Title: Trypanosoma cruzi Uncharacterized protein (C4B63_42g187)

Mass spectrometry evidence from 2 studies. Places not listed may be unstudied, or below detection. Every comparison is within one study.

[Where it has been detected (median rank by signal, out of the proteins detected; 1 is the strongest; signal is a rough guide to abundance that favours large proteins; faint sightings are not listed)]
* cultured cells [no. 550 of 3200 (1 study)]
* cultured cells (Trypanosoma cruzi with Rattus norvegicus) [no. 1100 of 3100 (1 study)]

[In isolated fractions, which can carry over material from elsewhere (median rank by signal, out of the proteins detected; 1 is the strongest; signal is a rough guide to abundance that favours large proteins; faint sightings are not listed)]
* cultured cells, soluble fraction [no. 580 of 2000 (1 study)]

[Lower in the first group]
* Trypanosoma cruzi Sylvio X10 metacyclic trypomastigotes purified from culture vs Trypanosoma cruzi Sylvio X10 epimastigotes from axenic culture; metacyclic trypomastigotes vs epimastigotes: 2.2x (n=4)
* Trypanosoma cruzi Sylvio X10 amastigotes purified from infected H9-C2 cardiomyocyte cultures vs Trypanosoma cruzi Sylvio X10 epimastigotes from axenic culture; amastigotes vs epimastigotes: 2.1x (n=4)
* Trypanosoma cruzi Sylvio X10 cell culture-derived trypomastigotes from infected H9-C2 cardiomyocyte cultures vs Trypanosoma cruzi Sylvio X10 epimastigotes from axenic culture; cell-derived trypomastigotes vs epimastigotes: 2.1x (n=4)